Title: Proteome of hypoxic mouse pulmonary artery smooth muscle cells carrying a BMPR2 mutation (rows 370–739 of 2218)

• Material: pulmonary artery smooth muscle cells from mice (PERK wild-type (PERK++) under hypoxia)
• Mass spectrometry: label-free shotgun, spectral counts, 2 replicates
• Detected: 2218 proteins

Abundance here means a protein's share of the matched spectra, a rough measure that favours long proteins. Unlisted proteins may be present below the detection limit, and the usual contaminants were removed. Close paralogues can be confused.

370. Rps14 Small ribosomal subunit protein uS11 | 0.061%
371. Rpl23 Large ribosomal subunit protein uL14 | 0.061%
372. Ndufa9 NADH dehydrogenase [ubiquinone] 1 alpha subcomplex subunit 9, mitochondrial | 0.061%
373. Vdac3 Non-selective voltage-gated ion channel VDAC3 | 0.061%
374. Rab11b Ras-related protein Rab-11B | 0.061%
375. Rps4x Small ribosomal subunit protein eS4 | 0.061%
376. Pgrmc1 Membrane-associated progesterone receptor component 1 | 0.06%
377. Pgm1 Phosphoglucomutase-1 | 0.06%
378. Flnc Filamin-C | 0.06%
379. Cyb5a Cytochrome b5 | 0.06%
380. Dlat Dihydrolipoyllysine-residue acetyltransferase component of pyruvate dehydrogenase complex, mitochondrial | 0.06%
381. Tmed9 Transmembrane emp24 domain-containing protein 9 | 0.06%
382. Slc3a2 Amino acid transporter heavy chain SLC3A2 | 0.06%
383. Eef1d Elongation factor 1-delta | 0.06%
384. Fkbp10 Peptidyl-prolyl cis-trans isomerase FKBP10 | 0.059%
385. Rab14 Ras-related protein Rab-14 | 0.059%
386. Ddost Dolichyl-diphosphooligosaccharide--protein glycosyltransferase 48 kDa subunit | 0.059%
387. Lyz2 Lysozyme C-2 | 0.059%
388. Psmc3 26S proteasome regulatory subunit 6A | 0.059%
389. Acads Short-chain specific acyl-CoA dehydrogenase, mitochondrial | 0.059%
390. Septin7 Septin-7 | 0.059%
391. Septin2 Septin-2 | 0.059%
392. Rbmxl1 RNA binding motif protein, X-linked-like-1 | 0.059%
393. Rhoa Transforming protein RhoA | 0.059%
394. Sod1 Superoxide dismutase [Cu-Zn] | 0.059%
395. Ahnak2 AHNAK nucleoprotein 2 | 0.058%
396. Napa Alpha-soluble NSF attachment protein | 0.058%
397. Rplp0 Large ribosomal subunit protein uL10 | 0.058%
398. Slc2a1 Solute carrier family 2, facilitated glucose transporter member 1 | 0.058%
399. Rcn3 Reticulocalbin-3 | 0.058%
400. Nedd4 E3 ubiquitin-protein ligase NEDD4 | 0.058%
401. Sdcbp Syntenin-1 | 0.058%
402. Ddx17 Probable ATP-dependent RNA helicase DDX17 | 0.058%
403. Ssr4 Translocon-associated protein subunit delta | 0.058%
404. Acat1 Acetyl-CoA acetyltransferase, mitochondrial | 0.058%
405. Gpc4 Glypican-4 | 0.057%
406. Rps17 Small ribosomal subunit protein eS17 | 0.057%
407. Cyc1 Cytochrome c1, heme protein, mitochondrial | 0.057%
408. Lap3 Cytosol aminopeptidase | 0.057%
409. Atp6v1e1 V-type proton ATPase subunit E 1 | 0.057%
410. Rpl10a Large ribosomal subunit protein uL1 | 0.057%
411. Hspa4l Heat shock 70 kDa protein 4L | 0.057%
412. Rpl15 Large ribosomal subunit protein eL15 | 0.057%
413. Rps5 Small ribosomal subunit protein uS7 | 0.056%
414. Fabp5 Fatty acid-binding protein 5 | 0.056%
415. Serpine2 Glia-derived nexin | 0.056%
416. Rps11 Small ribosomal subunit protein uS17 | 0.056%
417. Rars1 Arginine--tRNA ligase, cytoplasmic | 0.056%
418. H2-K1 H-2 class I histocompatibility antigen, K-B alpha chain | 0.056%
419. Capg Macrophage-capping protein | 0.055%
420. Colec12 Collectin-12 | 0.055%
421. Ctps1 CTP synthase 1 | 0.055%
422. Csrp1 Cysteine and glycine-rich protein 1 | 0.055%
423. Cndp2 Cytosolic non-specific dipeptidase | 0.055%
424. Vcam1 Vascular cell adhesion protein 1 | 0.054%
425. Colgalt1 Procollagen galactosyltransferase 1 | 0.054%
426. Ddx5 Probable ATP-dependent RNA helicase DDX5 | 0.054%
427. Anpep Aminopeptidase N | 0.054%
428. Gnas Guanine nucleotide-binding protein G(s) subunit alpha isoforms short | 0.054%
429. Rpl19 Large ribosomal subunit protein eL19 | 0.054%
430. Actr2 Actin-related protein 2 | 0.054%
431. Sparc SPARC | 0.053%
432. Atp6v1h V-type proton ATPase subunit H | 0.053%
433. Rpl24 Large ribosomal subunit protein eL24 | 0.053%
434. Cycs Cytochrome c, somatic | 0.053%
435. Igf2r Cation-independent mannose-6-phosphate receptor | 0.053%
436. Slc25a24 Mitochondrial adenyl nucleotide antiporter SLC25A24 | 0.053%
437. Dhrs1 Dehydrogenase/reductase SDR family member 1 | 0.053%
438. Cpne1 Copine-1 | 0.053%
439. Rab5c Ras-related protein Rab-5C | 0.052%
440. Kif5b Kinesin-1 heavy chain | 0.052%
441. Tcirg1 V-type proton ATPase subunit a | 0.052%
442. Sfxn3 Sideroflexin-3 | 0.052%
443. Tom1 Target of Myb1 membrane trafficking protein | 0.052%
444. Rps21 Small ribosomal subunit protein eS21 | 0.052%
445. Alyref THO complex subunit 4 | 0.052%
446. Manf Mesencephalic astrocyte-derived neurotrophic factor | 0.052%
447. Itgb2 Integrin beta-2 | 0.051%
448. Glg1 Golgi apparatus protein 1 | 0.051%
449. Lpp Lipoma-preferred partner homolog | 0.051%
450. Ckb Creatine kinase B-type | 0.051%
451. Rpl23a Large ribosomal subunit protein uL23 | 0.051%
452. Rps20 Small ribosomal subunit protein uS10 | 0.051%
453. Ugdh UDP-glucose 6-dehydrogenase | 0.051%
454. Ap2b1 AP-2 complex subunit beta | 0.051%
455. Myl12a Myosin, light chain 12A, regulatory, non-sarcomeric | 0.05%
456. Egfr Epidermal growth factor receptor | 0.05%
457. Cox6b1 Cytochrome c oxidase subunit 6B1 | 0.05%
458. Hnrnpab Heterogeneous nuclear ribonucleoprotein A/B | 0.05%
459. Idh3b Isocitrate dehydrogenase | 0.05%
460. Atp6v0c V-type proton ATPase 16 kDa proteolipid subunit c | 0.05%
461. Ran GTP-binding nuclear protein Ran | 0.05%
462. Rpl12 Large ribosomal subunit protein uL11 | 0.05%
463. Calu Calumenin | 0.05%
464. Me1 NADP-dependent malic enzyme | 0.05%
465. Suclg1 Succinate--CoA ligase [ADP/GDP-forming] subunit alpha, mitochondrial | 0.05%
466. Eif3a Eukaryotic translation initiation factor 3 subunit A | 0.05%
467. Ces1d Carboxylesterase 1D | 0.05%
468. Serpine1 Plasminogen activator inhibitor 1 | 0.049%
469. Ctnnd1 Catenin delta-1 | 0.049%
470. Slc25a1 Tricarboxylate transport protein, mitochondrial | 0.049%
471. Rab1b Ras-related protein Rab-1B | 0.049%
472. Erlin2 Erlin-2 | 0.049%
473. Rpl21 Large ribosomal subunit protein eL21 | 0.049%
474. Actb Actin, cytoplasmic 1 | 0.049%
475. Ppp2r1a Serine/threonine-protein phosphatase 2A 65 kDa regulatory subunit A alpha isoform | 0.049%
476. Rps26 Small ribosomal subunit protein eS26 | 0.049%
477. Ddx39b Spliceosome RNA helicase Ddx39b | 0.049%
478. Ndufv1 NADH dehydrogenase [ubiquinone] flavoprotein 1, mitochondrial | 0.049%
479. Hnrnpc Heterogeneous nuclear ribonucleoproteins C1/C2 | 0.049%
480. Ptgs2 Prostaglandin G/H synthase 2 | 0.049%
481. Tpp1 Tripeptidyl-peptidase 1 | 0.049%
482. Eif5a Eukaryotic translation initiation factor 5A-1 | 0.048%
483. Atp6v1g1 V-type proton ATPase subunit G 1 | 0.048%
484. Psma1 Proteasome subunit alpha type-1 | 0.048%
485. Gda Guanine deaminase | 0.048%
486. Psmc2 26S proteasome regulatory subunit 7 | 0.048%
487. Gba1 Lysosomal acid glucosylceramidase | 0.048%
488. Scfd1 Sec1 family domain-containing protein 1 | 0.048%
489. Hmga2 High mobility group protein HMGI-C | 0.048%
490. Ilk Scaffold protein ILK | 0.047%
491. Copb2 Coatomer subunit beta' | 0.047%
492. Atl3 Atlastin-3 | 0.047%
493. Ap2m1 AP-2 complex subunit mu | 0.047%
494. Qars1 Glutamine--tRNA ligase | 0.046%
495. Tmem59 Transmembrane protein 59 | 0.046%
496. Pdlim7 PDZ and LIM domain protein 7 | 0.046%
497. Cnn2 Calponin-2 | 0.046%
498. Rpl18 Large ribosomal subunit protein eL18 | 0.046%
499. Hnrnpul2 Heterogeneous nuclear ribonucleoprotein U-like protein 2 | 0.046%
500. Dlst Dihydrolipoyllysine-residue succinyltransferase component of 2-oxoglutarate dehydrogenase complex, mitochondrial | 0.046%
501. Hspa1a Heat shock 70 kDa protein 1A | 0.046%
502. Lamp1 Lysosome-associated membrane glycoprotein 1 | 0.046%
503. Rplp1 Large ribosomal subunit protein P1 | 0.045%
504. Rpl38 Large ribosomal subunit protein eL38 | 0.045%
505. Dars1 Aspartate--tRNA ligase, cytoplasmic | 0.045%
506. Hmga1 High mobility group protein HMG-I/HMG-Y | 0.045%
507. Xdh Xanthine dehydrogenase/oxidase | 0.045%
508. Slc25a12 Electrogenic aspartate/glutamate antiporter SLC25A12, mitochondrial | 0.045%
509. Mtdh Protein LYRIC | 0.045%
510. Arpc1b Actin-related protein 2/3 complex subunit 1B | 0.045%
511. Sts Steryl-sulfatase | 0.045%
512. Abcb1a ATP-dependent translocase ABCB1 | 0.045%
513. Rpl26 Large ribosomal subunit protein uL24 | 0.045%
514. Nars1 Asparagine--tRNA ligase, cytoplasmic | 0.044%
515. Ndrg1 Protein NDRG1 | 0.044%
516. Tinagl1 Tubulointerstitial nephritis antigen-like | 0.044%
517. Cstb Cystatin-B | 0.044%
518. Pfkp ATP-dependent 6-phosphofructokinase, platelet type | 0.044%
519. Erp44 Endoplasmic reticulum resident protein 44 | 0.044%
520. Rps10 Small ribosomal subunit protein eS10 | 0.044%
521. Rpl17 Large ribosomal subunit protein uL22 | 0.044%
522. Ywhab 14-3-3 protein beta/alpha | 0.044%
523. Septin9 Septin-9 | 0.044%
524. Rpl18a Large ribosomal subunit protein eL20 | 0.044%
525. Gnaq Guanine nucleotide-binding protein G(q) subunit alpha | 0.044%
526. Usp5 Ubiquitin carboxyl-terminal hydrolase 5 | 0.044%
527. Cd81 CD81 antigen | 0.044%
528. Rcn2 Reticulocalbin-2 | 0.044%
529. Psmc5 26S proteasome regulatory subunit 8 | 0.044%
530. Mmp14 Matrix metalloproteinase-14 | 0.043%
531. Dnm2 Dynamin-2 | 0.043%
532. Cd14 Monocyte differentiation antigen CD14 | 0.043%
533. Tpr Nucleoprotein TPR | 0.043%
534. Lars1 Leucine--tRNA ligase, cytoplasmic | 0.043%
535. Capzb F-actin-capping protein subunit beta | 0.043%
536. Lrpprc Leucine-rich PPR motif-containing protein, mitochondrial | 0.043%
537. Mgst1 Microsomal glutathione S-transferase 1 | 0.043%
538. Gars1 Glycine--tRNA ligase | 0.043%
539. Psmc4 26S proteasome regulatory subunit 6B | 0.043%
540. Atic Bifunctional purine biosynthesis protein ATIC | 0.043%
541. Eif4g1 Eukaryotic translation initiation factor 4 gamma 1 | 0.042%
542. Itm2b Integral membrane protein 2B | 0.042%
543. Stip1 Stress-induced-phosphoprotein 1 | 0.042%
544. Elavl1 ELAV-like protein 1 | 0.042%
545. Itm2c Integral membrane protein 2C | 0.042%
546. Psmd2 26S proteasome non-ATPase regulatory subunit 2 | 0.042%
547. Acsl5 Long-chain-fatty-acid--CoA ligase 5 | 0.042%
548. Trap1 Heat shock protein 75 kDa, mitochondrial | 0.042%
549. Cd36 Platelet glycoprotein 4 | 0.042%
550. Gpd2 Glycerol-3-phosphate dehydrogenase, mitochondrial | 0.042%
551. Nop58 Nucleolar protein 58 | 0.042%
552. Fbl rRNA 2'-O-methyltransferase fibrillarin | 0.042%
553. M6pr Cation-dependent mannose-6-phosphate receptor | 0.042%
554. Anxa11 Annexin A11 | 0.042%
555. Ddx1 ATP-dependent RNA helicase DDX1 | 0.041%
556. Ipo5 Importin-5 | 0.041%
557. Nucb2 Nucleobindin-2 | 0.041%
558. Psmd3 26S proteasome non-ATPase regulatory subunit 3 | 0.041%
559. Golgb1 Golgb1 protein | 0.041%
560. Ezr Ezrin | 0.041%
561. Pgrmc2 Membrane-associated progesterone receptor component 2 | 0.041%
562. Rpl27 Large ribosomal subunit protein eL27 | 0.041%
563. Hibadh 3-hydroxyisobutyrate dehydrogenase, mitochondrial | 0.041%
564. Lgals3bp Galectin-3-binding protein | 0.041%
565. Rala Ras-related protein Ral-A | 0.041%
566. Decr1 2,4-dienoyl-CoA reductase [(3E)-enoyl-CoA-producing], mitochondrial | 0.041%
567. Cp Ceruloplasmin | 0.041%
568. Igfbp7 Insulin-like growth factor-binding protein 7 | 0.041%
569. Gsto1 Glutathione S-transferase omega-1 | 0.041%
570. S100a10 Protein S100-A10 | 0.041%
571. H1-5 Histone H1.5 | 0.041%
572. Hnrnpd Heterogeneous nuclear ribonucleoprotein D0 | 0.04%
573. Ccn1 CCN family member 1 | 0.04%
574. Map4 Microtubule-associated protein 4 | 0.04%
575. Aldh3a2 Aldehyde dehydrogenase family 3 member A2 | 0.04%
576. Rpl27a Large ribosomal subunit protein uL15 | 0.04%
577. Ncln BOS complex subunit NCLN | 0.04%
578. Lss Lanosterol synthase | 0.04%
579. Atp6v0d1 V-type proton ATPase subunit d 1 | 0.04%
580. Lox Protein-lysine 6-oxidase | 0.04%
581. Aldh18a1 Delta-1-pyrroline-5-carboxylate synthase | 0.04%
582. Taldo1 Transaldolase | 0.039%
583. Myadm Myeloid-associated differentiation marker | 0.039%
584. Phgdh D-3-phosphoglycerate dehydrogenase | 0.039%
585. Myo1b Unconventional myosin-Ib | 0.039%
586. Iars2 Isoleucine--tRNA ligase, mitochondrial | 0.039%
587. Npc2 NPC intracellular cholesterol transporter 2 | 0.039%
588. Hnrnph2 Heterogeneous nuclear ribonucleoprotein H2 | 0.039%
589. Hmgcl Hydroxymethylglutaryl-CoA lyase, mitochondrial | 0.039%
590. Tmpo Lamina-associated polypeptide 2, isoforms beta/delta/epsilon/gamma | 0.039%
591. Jak1 Tyrosine-protein kinase JAK1 | 0.039%
592. Capza2 F-actin-capping protein subunit alpha-2 | 0.039%
593. Uso1 General vesicular transport factor p115 | 0.039%
594. Ap2a2 AP-2 complex subunit alpha-2 | 0.039%
595. G3bp1 Ras GTPase-activating protein-binding protein 1 | 0.039%
596. Actr1b Beta-centractin | 0.039%
597. Acadm Medium-chain specific acyl-CoA dehydrogenase, mitochondrial | 0.039%
598. Zmpste24 CAAX prenyl protease 1 homolog | 0.039%
599. Pros1 Vitamin K-dependent protein S | 0.039%
600. Il6st Interleukin-6 receptor subunit beta | 0.038%
601. Rab10 Ras-related protein Rab-10 | 0.038%
602. Nap1l1 Nucleosome assembly protein 1-like 1 | 0.038%
603. Slc44a2 Choline transporter-like protein 2 | 0.038%
604. Tecr Very-long-chain enoyl-CoA reductase | 0.038%
605. Rhog Rho-related GTP-binding protein RhoG | 0.038%
606. Scamp3 Secretory carrier-associated membrane protein 3 | 0.038%
607. Pla2g4a Cytosolic phospholipase A2 | 0.038%
608. Arl8b ADP-ribosylation factor-like protein 8B | 0.038%
609. Lamc1 Laminin subunit gamma-1 | 0.038%
610. Mlec Malectin | 0.038%
611. Sacm1l Phosphatidylinositol-3-phosphatase SAC1 | 0.038%
612. Lamtor1 Ragulator complex protein LAMTOR1 | 0.038%
613. Faf2 FAS-associated factor 2 | 0.038%
614. Slc25a11 Mitochondrial 2-oxoglutarate/malate carrier protein | 0.038%
615. Rpl28 Large ribosomal subunit protein eL28 | 0.038%
616. Maob Amine oxidase [flavin-containing] B | 0.038%
617. Slc16a3 Monocarboxylate transporter 4 | 0.038%
618. Rras Ras-related protein R-Ras | 0.037%
619. Ctnnb1 Catenin beta-1 | 0.037%
620. Sars1 Serine--tRNA ligase, cytoplasmic | 0.037%
621. Pa2g4 Proliferation-associated protein 2G4 | 0.037%
622. Mdh1 Malate dehydrogenase, cytoplasmic | 0.037%
623. Apoe Apolipoprotein E | 0.037%
624. Psmd1 26S proteasome non-ATPase regulatory subunit 1 | 0.037%
625. H2-D1 H-2 class I histocompatibility antigen, D-B alpha chain | 0.037%
626. Calm1 Calmodulin-1 | 0.037%
627. Npc1 NPC intracellular cholesterol transporter 1 | 0.037%
628. Mprip Myosin phosphatase Rho-interacting protein | 0.037%
629. Laptm4a Lysosomal-associated transmembrane protein 4A | 0.037%
630. Npepps Puromycin-sensitive aminopeptidase | 0.037%
631. Ak4 Adenylate kinase 4, mitochondrial | 0.037%
632. Mt2 Metallothionein-2 | 0.036%
633. Col4a1 Collagen alpha-1(IV) chain | 0.036%
634. Pnp Purine nucleoside phosphorylase | 0.036%
635. Acat2 Acetyl-CoA acetyltransferase, cytosolic | 0.036%
636. Rpl9 Large ribosomal subunit protein uL6 | 0.036%
637. Rnf149 E3 ubiquitin-protein ligase RNF149 | 0.036%
638. Map1lc3b Microtubule-associated protein 1 light chain 3 beta | 0.036%
639. Eci1 Enoyl-CoA delta isomerase 1, mitochondrial | 0.036%
640. Gls Glutaminase kidney isoform, mitochondrial | 0.036%
641. Pakap PALM2-AKAP2 fusion protein | 0.036%
642. Mmp3 Stromelysin-1 | 0.036%
643. Stt3a Dolichyl-diphosphooligosaccharide--protein glycosyltransferase subunit STT3A | 0.035%
644. Hnrnpf Heterogeneous nuclear ribonucleoprotein F | 0.035%
645. Echs1 Enoyl-CoA hydratase, mitochondrial | 0.035%
646. Emilin1 EMILIN-1 | 0.035%
647. Cnn3 Calponin-3 | 0.035%
648. Vars1 Valine--tRNA ligase | 0.035%
649. Prdx3 Thioredoxin-dependent peroxide reductase, mitochondrial | 0.035%
650. Atp1b3 Sodium/potassium-transporting ATPase subunit beta-3 | 0.035%
651. Tars1 Threonine--tRNA ligase 1, cytoplasmic | 0.035%
652. Arpc4 Actin-related protein 2/3 complex subunit 4 | 0.035%
653. Mtarc2 Mitochondrial amidoxime reducing component 2 | 0.035%
654. Gcn1 Stalled ribosome sensor GCN1 | 0.035%
655. Capns1 Calpain small subunit 1 | 0.035%
656. Rps15 Small ribosomal subunit protein uS19 | 0.035%
657. Clic4 Chloride intracellular channel protein 4 | 0.034%
658. Capza1 F-actin-capping protein subunit alpha-1 | 0.034%
659. Ctsl Procathepsin L | 0.034%
660. Pdha1 Pyruvate dehydrogenase E1 component subunit alpha, somatic form, mitochondrial | 0.034%
661. Rpl30 Large ribosomal subunit protein eL30 | 0.034%
662. Hba-a1 Alpha globin 1 | 0.034%
663. Suclg2 Succinate--CoA ligase [GDP-forming] subunit beta, mitochondrial | 0.034%
664. Tmem106b Transmembrane protein 106B | 0.034%
665. Rbm3 RNA-binding protein 3 | 0.034%
666. Rpl29 Large ribosomal subunit protein eL29 | 0.034%
667. Sfxn1 Sideroflexin-1 | 0.034%
668. Atp2b1 Plasma membrane calcium-transporting ATPase 1 | 0.034%
669. Idh3a Isocitrate dehydrogenase [NAD] subunit alpha, mitochondrial | 0.034%
670. Tm9sf3 Transmembrane 9 superfamily member 3 | 0.034%
671. Cttn Src substrate cortactin | 0.034%
672. Ndufa8 NADH dehydrogenase [ubiquinone] 1 alpha subcomplex subunit 8 | 0.034%
673. Bcat2 Branched-chain-amino-acid aminotransferase, mitochondrial | 0.033%
674. Mif Macrophage migration inhibitory factor | 0.033%
675. Ybx1 Y-box-binding protein 1 | 0.033%
676. Lama5 Laminin subunit alpha-5 | 0.033%
677. Mt1 Metallothionein-1 | 0.033%
678. H1-0 Histone H1.0 | 0.033%
679. Rab6a Ras-related protein Rab-6A | 0.033%
680. Eif3d Eukaryotic translation initiation factor 3 subunit D | 0.033%
681. Nrp2 Neuropilin-2 | 0.033%
682. Rtcb RNA-splicing ligase RtcB homolog | 0.033%
683. Surf4 Surfeit locus protein 4 | 0.033%
684. Chchd3 MICOS complex subunit Mic19 | 0.033%
685. Tor1aip1 Torsin-1A-interacting protein 1 | 0.033%
686. Dstn Destrin | 0.033%
687. Hsd17b11 Estradiol 17-beta-dehydrogenase 11 | 0.033%
688. Rpl13a Large ribosomal subunit protein uL13 | 0.033%
689. Ndufa10 NADH dehydrogenase [ubiquinone] 1 alpha subcomplex subunit 10, mitochondrial | 0.032%
690. Sucla2 Succinate--CoA ligase [ADP-forming] subunit beta, mitochondrial | 0.032%
691. Ehd2 EH domain-containing protein 2 | 0.032%
692. Vamp3 Vesicle-associated membrane protein 3 | 0.032%
693. Lman2 Vesicular integral-membrane protein VIP36 | 0.032%
694. Nt5e 5'-nucleotidase | 0.032%
695. Acot9 Acyl-coenzyme A thioesterase 9, mitochondrial | 0.032%
696. Map2k1 Dual specificity mitogen-activated protein kinase kinase 1 | 0.032%
697. Hspb1 Heat shock protein beta-1 | 0.032%
698. Cryab Alpha-crystallin B chain | 0.032%
699. Uap1l1 UDP-N-acetylhexosamine pyrophosphorylase-like protein 1 | 0.032%
700. Dpysl3 Dihydropyrimidinase-related protein 3 | 0.032%
701. Prpf8 Pre-mRNA-processing-splicing factor 8 | 0.032%
702. Snap23 Synaptosomal-associated protein 23 | 0.032%
703. Tagln Transgelin | 0.031%
704. Cpt2 Carnitine O-palmitoyltransferase 2, mitochondrial | 0.031%
705. Fdps Farnesyl pyrophosphate synthase | 0.031%
706. Nomo1 BOS complex subunit NOMO1 | 0.031%
707. Zyx Zyxin | 0.031%
708. Rps15a Small ribosomal subunit protein uS8 | 0.031%
709. Acox3 Peroxisomal acyl-coenzyme A oxidase 3 | 0.031%
710. Psmc6 26S proteasome regulatory subunit 10B | 0.031%
711. Tubb6 Tubulin beta-6 chain | 0.031%
712. Lasp1 LIM and SH3 domain protein 1 | 0.031%
713. Rps24 Small ribosomal subunit protein eS24 | 0.031%
714. Dnaja2 DnaJ homolog subfamily A member 2 | 0.031%
715. Man2a1 Alpha-mannosidase 2 | 0.031%
716. Capn2 Calpain-2 catalytic subunit | 0.031%
717. Pebp1 Phosphatidylethanolamine-binding protein 1 | 0.03%
718. Stoml2 Stomatin-like protein 2, mitochondrial | 0.03%
719. Ywhaq 14-3-3 protein theta | 0.03%
720. Atp5mf ATP synthase F(0) complex subunit f, mitochondrial | 0.03%
721. Ptk7 Inactive tyrosine-protein kinase 7 | 0.03%
722. Sdhb Succinate dehydrogenase [ubiquinone] iron-sulfur subunit, mitochondrial | 0.03%
723. Nceh1 Neutral cholesterol ester hydrolase 1 | 0.03%
724. Etfdh Electron transfer flavoprotein-ubiquinone oxidoreductase, mitochondrial | 0.03%
725. Hnrnpa0 Heterogeneous nuclear ribonucleoprotein A0 | 0.03%
726. Ccn2 CCN family member 2 | 0.03%
727. Srsf1 Serine/arginine-rich splicing factor 1 | 0.03%
728. Niban2 Protein Niban 2 | 0.03%
729. Sf3b2 Splicing factor 3B subunit 2 | 0.03%
730. Psma2 Proteasome subunit alpha type-2 | 0.03%
731. Gm6793 Heterogeneous nuclear ribonucleoprotein A3 | 0.03%
732. Arcn1 Coatomer subunit delta | 0.03%
733. Fus RNA-binding protein FUS | 0.03%
734. Psmd12 26S proteasome non-ATPase regulatory subunit 12 | 0.03%
735. Slc38a2 Sodium-coupled neutral amino acid symporter 2 | 0.03%
736. Ptgr3 Prostaglandin reductase-3 | 0.03%
737. Scamp1 Secretory carrier-associated membrane protein 1 | 0.029%
738. Dnajc10 DnaJ homolog subfamily C member 10 | 0.029%
739. Ppt1 Palmitoyl-protein thioesterase 1 | 0.029%